Title: ZNF555, Zinc finger protein 555 in Homo sapiens [Q8NEP9]

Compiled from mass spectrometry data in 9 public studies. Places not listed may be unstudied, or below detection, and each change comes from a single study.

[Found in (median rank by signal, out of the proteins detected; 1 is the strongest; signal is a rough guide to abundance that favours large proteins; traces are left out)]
SNU-C5 cells (Homo sapiens with Escherichia coli)  rank 3900 of 9100 (1 study)
SNU-C5 cells  rank 3700 of 8000 (1 study)
KCNR cells  rank 5100 of 8700 (1 study)
MAST109 cells  rank 5300 of 8700 (1 study)
Mast97 cells  rank 5400 of 8700 (1 study)
SH-SY5Y cells  rank 5400 of 8700 (1 study)
Merkel cell carcinoma xenograft tumor (Homo sapiens with Mus musculus)  rank 6600 of 11000 (1 study)
D283 Med cells  rank 6300 of 9600 (1 study)

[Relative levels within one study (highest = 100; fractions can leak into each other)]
REH cells 100, Kasumi-9 cells 86, COG-LL-355h cells 82, ALL-PO cells 81, down to ALL-SIL cells 25

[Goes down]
DMAG-17 (3 days) vs untreated — proliferative early-passage human IMR90 lung fibroblasts — 1.7-fold (n=3)
day 17 of differentiation vs day 0 — human induced pluripotent stem cells differentiated into keratinocytes in culture — 3.1-fold (n=5)
TBXT-inhibiting DARPin D4 vs control DARPin E3_5, both with non-targeting sgRNA — human UM-Chor1 chordoma cells expressing Cas9 — quantified only in control (n=3)

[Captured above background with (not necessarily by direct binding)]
Flag-YTHDC1 pull-down vs empty vector pull-down — anti-FLAG pull-downs from human HEK293T cells — 5.6-fold (n=3)